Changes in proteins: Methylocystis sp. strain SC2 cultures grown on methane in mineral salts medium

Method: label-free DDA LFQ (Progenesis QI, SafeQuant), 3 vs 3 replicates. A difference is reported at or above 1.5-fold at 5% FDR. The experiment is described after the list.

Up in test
Gene	Protein id	Protein name	Fold change	q
BN69_2211	J7Q953	TonB-dependent siderophore receptor	32-fold	3e-12
SC2p2_01190	I4EBB9	Multicopper oxidase type 3	31-fold	3e-12
BN69_2212	J7QQ97	Uncharacterized protein	14-fold	3e-12
BN69_1393	J7Q453	Putative TPR domain protein	8.8-fold	7e-09
BN69_1382	J7QNB2	Extracellular solute-binding protein family 5	6.1-fold	4e-07
BN69_2330	J7QHM6	Globin	5.7-fold	2e-09
BN69_3254	J7QWD8	Uncharacterized protein	5-fold	5e-08
BN69_2214	J7QU55	Putative signal transduction histidine kinase	4.6-fold	7e-06
cobB	J7QW43	Hydrogenobyrinate a,c-diamide synthase	4.6-fold	1e-07
SC2p2_00070	I4EB07	Uncharacterized protein	4.5-fold	6e-09
BN69_3214	J7QWA8	Transcriptional regulator, GntR family with aminotransferase domain	4.5-fold	5e-10
BN69_3242	J7QSX9	Hydroxylamine oxidase, Hao	4.4-fold	3e-09
BN69_3210	J7QIV5	Uncharacterized protein	4.4-fold	5e-08
BN69_1126	J7Q812	Hemerythrin HHE cation binding domain protein	4.3-fold	2e-06
BN69_2301	J7Q994	Uncharacterized protein	3.7-fold	1e-07
BN69_0100	J7QE82	Uncharacterized protein	3.5-fold	7e-05
BN69_3530	J7QJD5	Cytochrome-c peroxidase	3.4-fold	2e-08
BN69_0942	J7QMG9	Kazal domain protein	3.4-fold	2e-06
BN69_1676	J7Q8M2	Uncharacterized protein	3.4-fold	3e-09
folE1	J7QHV9	GTP cyclohydrolase 1	3.3-fold	1e-09
hcp	J7Q787	Hydroxylamine reductase	3.3-fold	8e-10
BN69_2218	J7Q4M9	Uncharacterized protein	3.2-fold	4e-06
SC2p2_01200	I4EBC0	Multicopper oxidase type 1	3.2-fold	2e-09
BN69_1151	J7Q820	Uncharacterized protein	3.2-fold	1e-05
BN69_0432	J7QLE8	Oxidoreductase FAD/NAD(P)-binding domain protein	3.1-fold	1e-09
BN69_0804	J7QQL6	Uncharacterized protein	2.9-fold	1e-05
BN69_1798	J7Q4D4	Iron-containing alcohol dehydrogenase	2.7-fold	2e-06
BN69_3241	J7QAB0	Putative HaoB	2.7-fold	3e-09
BN69_2223	J7Q4N1	5-aminolevulinate synthase	2.6-fold	5e-07
rsmA	J7QQ76	Ribosomal RNA small subunit methyltransferase A	2.6-fold	1e-05
BN69_1606	J7Q8J7	Uncharacterized protein	2.6-fold	6e-06
BN69_1230	J7QG14	Uncharacterized protein	2.6-fold	4e-06
BN69_1134	J7QRG3	Sulphate transporter	2.5-fold	3e-09
BN69_0861	J7Q7Q9	Putative signal transduction protein with CBS domains	2.5-fold	2e-07
BN69_1135	J7QFV8	Carbonic anhydrase	2.5-fold	3e-09
BN69_1392	J7QNB9	Monooxygenase FAD-binding	2.5-fold	7e-08
BN69_0418	J7Q3J2	Uncharacterized protein	2.5-fold	8e-05
BN69_3117	J7QSL8	Precorrin-6y C5,15-methyltransferase (Decarboxylating), CbiE subunit	2.4-fold	4e-07
BN69_3407	J7QTC1	Sulfate ABC transporter, periplasmic sulfate-binding protein	2.4-fold	7e-07
BN69_2571	J7Q9K7	Extracellular solute-binding protein family 3	2.4-fold	5e-09
BN69_3059	J7QW21	Translation elongation factor Small GTP-binding protein domain	2.4-fold	5e-09
BN69_1384	J7QS28	Cytochrome-c peroxidase	2.4-fold	1e-08
BN69_0063	J7Q3C1	Chromosome segregation and condensation protein, ScpA	2.4-fold	6e-05
BN69_0379	J7QPI7	Uncharacterized protein	2.4-fold	1e-06
BN69_0990	J7QFN5	Methylmalonate-semialdehyde dehydrogenase	2.3-fold	2e-06
BN69_3201	J7QA96	Uncharacterized protein	2.3-fold	3e-06
BN69_2994	J7QVY7	Uncharacterized protein	2.3-fold	4e-06
SC2p2_01220	I4EBC2	Secretion protein HlyD family protein	2.3-fold	3e-08
BN69_3115	J7QIQ5	Precorrin-4 C11-methyltransferase	2.3-fold	2e-08
BN69_1389	J7QS33	Uncharacterized protein	2.2-fold	8e-07
BN69_2875	J7QIB7	Two component transcriptional regulator, winged helix family	2.2-fold	8e-07
BN69_0476	J7Q7A4	SH3 type 3 domain protein	2.2-fold	3e-05
BN69_2109	J7QTX9	Uncharacterized protein	2.2-fold	2e-07
atpA2	I4EAK8	ATP synthase subunit alpha	2.2-fold	8e-07
BN69_2876	J7Q9X3	Integral membrane sensor signal transduction histidine kinase	2.1-fold	8e-07
BN69_1537	J7QNM8	Uncharacterized protein	2.1-fold	6e-08
coxN	J7Q9G2	Cytochrome c oxidase subunit 1	2.1-fold	2e-08
BN69_2435	J7QHT1	Cytochrome c oxidase subunit II	2.1-fold	2e-08
BN69_0053	J7Q3B9	PfkB domain protein	2.1-fold	2e-06
BN69_2235	J7QHK0	Carbonic anhydrase	2-fold	2e-08
BN69_0987	J7QMJ9	Uncharacterized protein	2-fold	0.0003
BN69_0768	J7Q3R6	Uncharacterized protein	2-fold	6e-05
BN69_2279	J7QUA3	Uncharacterized protein	2-fold	3e-08
BN69_0548	J7Q3L9	Coproporphyrinogen-III oxidase	2-fold	6e-06
BN69_3064	J7QW24	Pyridoxamine 5'-phosphate oxidase / oxidoreductase, NAD-dependent	2-fold	2e-05
BN69_3631	J7QAT0	Patatin	2-fold	0.001
BN69_0983	J7Q3X1	Putative haem peroxidase / cupin, RmlC-type	1.9-fold	2e-05
BN69_0613	J7Q3N2	DGQHR domain protein	1.9-fold	0.001
BN69_2444	J7QUQ2	RND efflux system, outer membrane lipoprotein, NodT family	1.9-fold	2e-06
BN69_3635	J7QJK6	Uncharacterized protein	1.9-fold	0.0005
pdxA	J7Q941	4-hydroxythreonine-4-phosphate dehydrogenase	1.9-fold	0.0001
atpD2	I4EAL5	ATP synthase subunit beta	1.9-fold	1e-05
BN69_3593	J7Q5G1	Peptidoglycan-binding lysin domain containing protein	1.9-fold	3e-07
devA	J7Q461	ABC transporter ATP-binding subunit, DevA type	1.9-fold	0.0001
BN69_0633	J7Q3N6	Uncharacterized protein	1.9-fold	4e-07
BN69_2581	J7Q9L1	Uncharacterized protein	1.8-fold	6e-06
BN69_1611	J7Q8J9	Probable NAD-dependent DNA ligase	1.8-fold	5e-07
BN69_3251	J7QAB5	Uncharacterized protein	1.8-fold	3e-05
BN69_0783	J7Q3S2	N-acetylmuramoyl-L-alanine amidase	1.8-fold	2e-06
BN69_2317	J7QQK9	Response regulator receiver protein	1.8-fold	0.0002
BN69_0217	J7QL21	Uncharacterized protein	1.8-fold	2e-07
cnrA	J7Q4K8	Nickel and cobalt resistance protein CnrA	1.8-fold	3e-06
hdeA	J7QPM2	Probable acid stress chaperone HdeA	1.8-fold	9e-08
BN69_2443	J7Q4T1	Secretion protein HlyD family protein	1.8-fold	4e-06
ybeY	J7QQV9	Endoribonuclease YbeY	1.8-fold	5e-05
BN69_1340	J7QG76	TonB family protein	1.8-fold	5e-06
BN69_0140	J7QEA3	Metallo-beta-lactamase family protein	1.8-fold	2e-06
BN69_3647	J7QTY0	Uncharacterized protein	1.8-fold	7e-05
BN69_2438	J7Q4T0	Cytochrome C oxidase subunit III	1.8-fold	2e-06
BN69_3156	J7QA81	3-deoxy-manno-octulosonate cytidylyltransferase	1.8-fold	2e-05
BN69_0357	J7QL82	SH3 type 3 domain protein	1.8-fold	2e-07
BN69_1795	J7QGY0	Uncharacterized protein	1.7-fold	0.0001
BN69_2964	J7QVX4	Uncharacterized protein	1.7-fold	7e-07
BN69_2846	J7Q9W0	Acriflavin resistance protein	1.7-fold	0.0004
BN69_2001	J7Q8Z0	SH3 type 3 domain protein	1.7-fold	8e-05
BN69_3111	J7QA65	Alpha/beta hydrolase fold protein	1.7-fold	0.0001
BN69_0996	J7Q7W5	Dihydrolipoyllysine-residue acetyltransferase	1.7-fold	8e-07
BN69_2486	J7Q9H9	Osmosensitive K channel His kinase sensor	1.7-fold	0.001
BN69_2559	J7QUY1	Ribulose-phosphate 3-epimerase	1.7-fold	6e-06
BN69_2858	J7Q514	Uncharacterized protein	1.7-fold	4e-07
BN69_3190	J7QIU4	Uncharacterized protein	1.7-fold	1e-07
BN69_1343	J7Q443	BNR repeat-containing glycosyl hydrolase	1.7-fold	2e-07
BN69_1939	J7QTI3	Glutathione S-transferase, N-terminal domain	1.7-fold	0.002
BN69_3343	J7Q5B1	Uncharacterized protein	1.7-fold	9e-06
BN69_1550	J7QGJ8	SagB-type dehydrogenase domain containing protein	1.7-fold	1e-06
BN69_2097	J7QQ02	Stress response DNA-binding protein (Dps)	1.7-fold	2e-06
BN69_3006	J7QA29	ChaC family protein	1.7-fold	7e-05
BN69_2216	J7Q956	Uncharacterized protein	1.7-fold	1e-06
BN69_3120	J7QIQ8	Precorrin-8X methylmutase	1.7-fold	3e-07
BN69_1078	J7Q3Z0	Lytic transglycosylase catalytic	1.6-fold	7e-05
BN69_2573	J7Q4V7	Methanol dehydrogenase [cytochrome c] subunit 2	1.6-fold	2e-05
BN69_1365	J7QG90	Sulfur oxidation protein SoxZ	1.6-fold	8e-07
BN69_2926	J7QA01	Uncharacterized protein	1.6-fold	6e-06
BN69_0340	J7QEM9	RNA 2',3'-cyclic phosphodiesterase	1.6-fold	5e-05
BN69_2856	J7Q9W5	Uncharacterized protein	1.6-fold	2e-06
SC2p2_00260	I4EB26	Uncharacterized protein	1.6-fold	0.02
BN69_1430	J7QGE2	Glycosyl transferase family 28	1.6-fold	2e-05
SC2p1_00900	I4EAK0	Heavy metal efflux pump, CzcA family	1.6-fold	3e-07
BN69_3116	J7QA67	Cobalamin (Vitamin B12) biosynthesis CbiG protein	1.6-fold	0.0004
BN69_3003	J7Q543	Uncharacterized protein	1.6-fold	0.0001
BN69_1397	J7QNC3	Arsenite-activated ATPase ArsA	1.6-fold	0.0001
BN69_1344	J7QRY8	Thiol-disulfide isomerase and thioredoxins	1.6-fold	6e-06
BN69_3080	J7QIN8	Peptidase U62 modulator of DNA gyrase	1.6-fold	0.0002
mxaF	J7QHX8	Methanol dehydrogenase MxaF	1.6-fold	4e-07
BN69_1212	J7QMZ8	Uncharacterized protein	1.6-fold	7e-06
BN69_2580	J7QHY3	MxaD protein/polyketide cyclase/dehydrase	1.6-fold	6e-07
BN69_1574	J7QSL3	Glutathione peroxidase	1.6-fold	4e-05
BN69_3613	J7Q5G6	Radical SAM domain protein	1.6-fold	0.003
BN69_0244	J7QP60	FeS assembly scaffold SufA	1.6-fold	0.01
lpxB	J7QA77	Lipid-A-disaccharide synthase	1.6-fold	4e-05
BN69_3265	J7QIY5	Polyketide cyclase/dehydrase	1.6-fold	0.0003
BN69_0294	J7QPA8	Putative NADH dehydrogenase/NAD(P)H nitroreductase BN69_0294	1.6-fold	4e-07
lpxD	J7Q571	UDP-3-O-acylglucosamine N-acyltransferase	1.6-fold	4e-06
BN69_2949	J7QVW7	Uncharacterized protein	1.6-fold	5e-06
SC2p1_00390	I4EAE9	Uncharacterized protein	1.6-fold	1e-05
BN69_0170	J7QEB9	Peptidase S8 and S53 subtilisin kexin sedolisin	1.6-fold	5e-07
BN69_3412	J7QTD8	Uncharacterized protein	1.6-fold	0.002
BN69_2903	J7Q523	Phosphate acetyltransferase	1.6-fold	8e-06
SC2p1_00890	I4EAJ9	Efflux transporter, RND family, MFP subunit	1.6-fold	3e-06
BN69_3350	J7QJ27	Uncharacterized protein	1.6-fold	4e-07
BN69_3195	J7QIU7	Uncharacterized protein	1.6-fold	5e-05
BN69_2583	J7Q4V9	Integral membrane sensor signal transduction histidine kinase	1.6-fold	2e-05
BN69_3595	J7QJI1	Peptidylprolyl isomerase	1.6-fold	5e-07
BN69_1383	J7Q451	TonB-dependent receptor	1.5-fold	6e-07
BN69_3503	J7Q5E3	Polyphosphate kinase 2	1.5-fold	1e-05
BN69_0600	J7QF36	Uncharacterized protein	1.5-fold	1e-05
BN69_2947	J7QS83	DNA polymerase III, delta subunit	1.5-fold	0.0003
BN69_0166	J7Q6Y1	Uncharacterized protein	1.5-fold	6e-05
BN69_3434	J7QWT3	Carbonic anhydrase	1.5-fold	6e-07
SC2p2_01170	I4EBB7	RNA polymerase, sigma-24 subunit, ECF subfamily	1.5-fold	2e-05
BN69_1551	J7Q8H7	Uncharacterized protein	1.5-fold	7e-07
BN69_1127	J7QMU3	Uncharacterized protein	1.5-fold	4e-06
BN69_1578	J7Q490	Uncharacterized protein	1.5-fold	6e-05
BN69_2854	J7QVN2	Integral membrane protein	1.5-fold	2e-05
BN69_2579	J7QUZ9	von Willebrand factor type A	1.5-fold	5e-05
BN69_2708	J7Q4Y4	Putative PAS/PAC sensor signal transduction histidine kinase	1.5-fold	0.006
BN69_2191	J7Q945	Malonyl CoA-acyl carrier protein transacylase	1.5-fold	7e-07
BN69_1034	J7QR83	Sun protein	1.5-fold	4e-06
BN69_1378	J7Q450	Phosphoserine transaminase	1.5-fold	2e-06
BN69_1341	J7Q890	Putative SH3, pleckstrin-like and PDZ/DHR/GLGF domain-containing protein	1.5-fold	9e-07
BN69_2577	J7QR90	von Willebrand factor type A	1.5-fold	4e-05
BN69_2916	J7Q9Z6	Uncharacterized protein	1.5-fold	3e-06

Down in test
Symbol	Accession	Description	Fold change	q
BN69_2491	J7Q9I1	RND efflux system, outer membrane lipoprotein, NodT family	5.9-fold	6e-10
BN69_0550	J7QF12	Uncharacterized protein	5.3-fold	6e-07
BN69_3203	J7Q583	Carbonic anhydrase	4.9-fold	1e-10
SC2p2_00540	I4EB54	Putative integron gene cassette protein	4.6-fold	5e-10
BN69_2493	J7Q4U1	Transporter, AcrB/AcrD/AcrF family	4.3-fold	2e-09
BN69_3202	J7QSU5	Sulphate transporter	4-fold	4e-06
BN69_2492	J7QR23	Efflux transporter, RND family, MFP subunit	4-fold	6e-10
SC2p1_02160	I4EAX5	Uncharacterized protein	3.5-fold	5e-08
BN69_2031	J7Q8Z9	Phosphoglycerate mutase	3.1-fold	3e-08
BN69_0857	J7QMA2	Porin	3-fold	2e-07
BN69_0516	J7Q7B9	Transcriptional regulator/antitoxin, MazE	2.7-fold	4e-07
dnaG	J7Q8H9	DNA primase	2.7-fold	3e-07
BN69_1363	J7Q447	PQQ-dependent dehydrogenase, methanol/ethanol family	2.7-fold	3e-09
SC2p1_02150	I4EAX4	Putative patatin-like phospholipase	2.7-fold	3e-09
BN69_0213	J7Q3F1	Uncharacterized protein	2.6-fold	4e-07
BN69_2195	J7QHI4	Putative DNA sulfur modification protein DndB	2.5-fold	3e-09
BN69_0930	J7QFL3	Nitrogen regulatory protein P-II	2.4-fold	5e-07
parB	I4EB24	Putative ParB-like (KorB) plasmid partition protein	2.4-fold	4e-09
BN69_0485	J7QEY1	O-methyltransferase family 2	2.4-fold	2e-07
BN69_2221	J7Q958	ErfK/YbiS/YcfS/YnhG family protein	2.4-fold	5e-08
BN69_1108	J7Q3Z6	Uncharacterized protein	2.2-fold	4e-07
BN69_0212	J7QL18	Phasin	2.2-fold	1e-08
rnd	J7QAD7	Ribonuclease D	2.2-fold	2e-08
dnaA	J7Q6S4	Chromosomal replication initiator protein DnaA	2.2-fold	7e-08
BN69_0572	J7QLM8	Uncharacterized protein	2.1-fold	2e-06
BN69_0064	J7QNP5	Segregation and condensation protein B	2.1-fold	3e-07
BN69_3230	J7QIW6	Glutathione S-transferase domain	2-fold	2e-08
BN69_1361	J7Q898	Extracellular solute-binding protein family 3	2-fold	1e-05
BN69_2238	J7Q4N5	Transporter, AcrB/AcrD/AcrF family protein	2-fold	6e-06
BN69_0914	J7QQX7	Nitrogen regulatory protein P-II	2-fold	6e-07
BN69_2239	J7QU72	Efflux transporter, RND family, MFP subunit	2-fold	3e-07
BN69_2130	J7QHF9	Uncharacterized protein	1.9-fold	9e-08
SC2p1_02050	I4EAW4	Uncharacterized protein	1.9-fold	2e-06
BN69_1690	J7QGS4	Transcription regulator, TetR-like	1.9-fold	6e-06
parA	I4EB23	Putative ParA-like ATPase, plasmid partition protein	1.8-fold	9e-08
BN69_1062	J7QMQ0	Uncharacterized protein	1.8-fold	2e-06
BN69_2513	J7Q4U5	Di-heme cytochrome c peroxidase	1.8-fold	5e-07
traR	I4EB51	Transcriptional regulator, LuxR family	1.8-fold	8e-08
BN69_2374	J7QUI5	Oxidoreductase domain protein	1.8-fold	2e-07
BN69_2254	J7QU84	Beta-lactamase domain protein	1.8-fold	3e-05
BN69_3147	J7QSP6	Single-stranded DNA-binding protein	1.8-fold	1e-07
BN69_2398	J7Q4S2	Polysaccharide export protein	1.8-fold	4e-07
BN69_2190	J7QHI3	Putative outer-membrane immunogenic protein	1.7-fold	1e-06
BN69_3568	J7Q5F6	Inositol monophosphatase	1.7-fold	1e-07
SC2p2_00250	I4EB25	Uncharacterized protein	1.7-fold	2e-05
BN69_1688	J7Q4B2	Efflux transporter, RND family, MFP subunit	1.7-fold	1e-07
uvrA	J7QW60	UvrABC system protein A	1.7-fold	1e-07
BN69_2752	J7QRN3	Uncharacterized protein	1.7-fold	2e-05
BN69_2021	J7Q8Z6	ABC transporter related protein	1.7-fold	4e-06
BN69_1951	J7Q8X5	Permease of the major facilitator superfamily MFS_1	1.7-fold	7e-06
BN69_0293	J7Q3G7	DoxX family protein	1.7-fold	0.0003
BN69_0071	J7Q6U9	Peptidase M23B	1.7-fold	2e-07
BN69_2265	J7QHK8	Multicopper oxidase type 2	1.7-fold	0.0002
BN69_0347	J7QL77	Replicative DNA helicase	1.7-fold	5e-07
BN69_2231	J7Q962	Pseudouridine synthase	1.7-fold	8e-07
BN69_0814	J7QQM5	Uncharacterized protein	1.7-fold	3e-06
BN69_3580	J7QJH1	Heat shock protein Hsp20	1.7-fold	4e-07
BN69_0610	J7QF40	ABC transporter related protein	1.7-fold	3e-07
BN69_2405	J7QHR2	Phosphate-binding protein PstS	1.7-fold	3e-07
BN69_2400	J7QHR0	Uncharacterized protein	1.7-fold	5e-07
BN69_1566	J7Q8I3	Uncharacterized protein	1.7-fold	1e-05
BN69_1770	J7QGW7	Multi-sensor signal transduction histidine kinase	1.6-fold	0.0001
mutS	J7Q4N2	DNA mismatch repair protein MutS	1.6-fold	8e-07
BN69_0622	J7QLQ9	Adenine specific DNA methyltransferase	1.6-fold	9e-05
BN69_2311	J7Q9A0	Uncharacterized protein	1.6-fold	3e-06
BN69_2044	J7QTS7	Sodium/hydrogen exchanger	1.6-fold	9e-05
avhB7	I4EB43	Type IV secretory pathway protein, AvhB7	1.6-fold	0.0006
BN69_3290	J7QIZ8	Predicted permease	1.6-fold	2e-06
htpG	J7QM64	Chaperone protein HtpG	1.6-fold	3e-07
BN69_1959	J7QTK1	Transcriptional regulator protein TetR	1.6-fold	6e-07
serS	J7Q3C2	Serine--tRNA ligase	1.6-fold	3e-07
purF	J7QT39	Amidophosphoribosyltransferase	1.6-fold	3e-07
BN69_1322	J7QN72	Uncharacterized protein	1.6-fold	5e-07
BN69_1047	J7QMP0	Dihydropteroate synthase DHPS	1.6-fold	4e-05
glnE	J7QVV0	Glutamate-ammonia-ligase adenylyltransferase	1.6-fold	0.0005
BN69_2236	J7Q964	Rhodanese domain protein	1.6-fold	4e-07
BN69_0444	J7QPR7	Uncharacterized protein	1.6-fold	4e-05
BN69_1916	J7Q8W3	Uncharacterized protein	1.6-fold	6e-06
BN69_3338	J7Q5B0	Putative glycoside hydrolase	1.6-fold	4e-06
BN69_0441	J7Q790	Putative periplasmic ligand binding sensor protein	1.6-fold	4e-07
queA	J7Q5G2	S-adenosylmethionine:tRNA ribosyltransferase-isomerase	1.6-fold	0.0003
BN69_3299	J7QWH1	Uncharacterized protein	1.6-fold	0.006
BN69_1673	J7Q4A9	Poly(R)-hydroxyalkanoic acid synthase, class I	1.6-fold	5e-07
trpS	J7QFF3	Tryptophan--tRNA ligase	1.6-fold	5e-07
BN69_1689	J7QSV1	Acriflavin resistance protein	1.6-fold	2e-06
BN69_2260	J7QHK7	Transcriptional regulator, ArsR family	1.6-fold	2e-06
BN69_1674	J7QST9	Alanine dehydrogenase	1.5-fold	0.0002
BN69_1032	J7QMN0	Ppx/GppA phosphatase	1.5-fold	2e-05
BN69_1107	J7QMT0	Phasin	1.5-fold	5e-07
BN69_0016	J7Q6T0	TonB-dependent receptor	1.5-fold	0.0002
nrdJ	J7QSZ3	Ribonucleotide reductase	1.5-fold	6e-07
folE2	J7QQS2	GTP cyclohydrolase 1	1.5-fold	1e-05
BN69_0960	J7QFM4	Poly-beta-hydroxybutyrate polymerase domain protein	1.5-fold	2e-05
BN69_0650	J7QF59	Sulfurtransferase	1.5-fold	6e-07
BN69_3295	J7QJ00	Uncharacterized protein	1.5-fold	6e-06
BN69_3209	J7QWA4	Uncharacterized protein	1.5-fold	3e-05
BN69_1362	J7QNA0	Putative cytochrome c protein	1.5-fold	0.0002
BN69_1790	J7QGX8	Alpha/beta hydrolase fold protein	1.5-fold	1e-06
BN69_1703	J7Q4B5	Uncharacterized protein	1.5-fold	8e-07
mutM	J7QHA8	Formamidopyrimidine-DNA glycosylase	1.5-fold	0.0004
BN69_2428	J7Q4S8	Putative ATP-dependent OLD family endonuclease	1.5-fold	9e-07

The two groups: 30 mM NH4+ vs 1 mM NH4+. At elevated ammonium, the particulate methane monooxygenase of methanotrophs oxidises ammonia as well as methane, producing toxic hydroxylamine, while the salt load adds ionic and osmotic stress. Methylocystis sp. SC2 cultures grown on methane with 30 mM ammonium were compared with cultures at the standard 1 mM, both at mid-exponential phase.

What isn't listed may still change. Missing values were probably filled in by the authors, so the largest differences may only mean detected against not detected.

Nitrogen-stress proteins rise: Hao rises about fourfold and Hcp threefold, together with a globin, a hemerythrin-domain protein and cytochrome-c peroxidase. A carbonic anhydrase and an adjacent sulphate transporter fall about fourfold or more. Proteins of DNA replication initiation, such as DnaA and the primase DnaG, are also lower.